Title: Mus musculus Misp3 – MISP family member 3

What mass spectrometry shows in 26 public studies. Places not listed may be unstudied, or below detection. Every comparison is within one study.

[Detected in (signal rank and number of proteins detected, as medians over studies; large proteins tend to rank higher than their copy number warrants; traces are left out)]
lung — rank 1400 of 6300 (11 studies, middle half 1100 to 2400)
kidney tubules — rank 1900 of 6100 (2 studies, 1600 to 2200)
glomerulus — rank 2300 of 7400 (2 studies, 1200 to 3400)
pancreatic cancer cells — rank 2400 of 7100 (1 study)
kidney medullary cells — rank 2200 of 4200 (1 study)
kidney — rank 2800 of 6700 (6 studies, 910 to 4700)
liver — rank 5000 of 11000 (1 study)
hepatoma cells — rank 5700 of 8600 (1 study)

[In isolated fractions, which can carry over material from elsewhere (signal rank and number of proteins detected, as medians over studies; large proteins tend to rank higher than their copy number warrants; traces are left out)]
embryonic stem cells, acid-extracted histones — rank 340 of 1200 (1 study)
lung, nuclear extract — rank 1800 of 7400 (1 study)

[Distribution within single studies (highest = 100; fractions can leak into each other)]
kidney 100, liver 34, brain 14
kidney 100, lung 71, stomach 6

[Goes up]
D-alpha-hydroxybutyrate vs control, in activated CD8+ T cells isolated from spleen and lymph nodes of mice: quantified only in DAHB (n=3)
4 weeks vs 1 week of age, in kidney of C57BL/6J mice: 2.1-fold (n=10)

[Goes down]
unilateral ureteral obstruction vs sham operation, in kidney of adult mice: quantified only in Sham (n=5)
bleomycin-induced fibrosis at day 28 vs healthy day 0, in lung tissue of mice: 2.3-fold (n=4)
bleomycin vs saline, in Vcan heterozygous mice, in lung tissue of mice: 3.1-fold (n=3)

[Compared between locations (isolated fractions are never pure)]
kidney vs brain, in Mus musculus: 6.9-fold higher (n=2)
kidney vs liver, ZT4, in Mus musculus nuclear extract: quantified only in Kidney ZT4 (n=3)
kidney vs liver, ZT7, in Mus musculus nuclear extract: quantified only in Kidney ZT7 (n=3)
liver vs brain, in Mus musculus: 2.3-fold higher (n=2)
lung vs liver, ZT7, in Mus musculus nuclear extract: quantified only in Lung ZT7 (n=3)
lung vs liver, ZT10, in Mus musculus nuclear extract: quantified only in Lung ZT10 (n=3)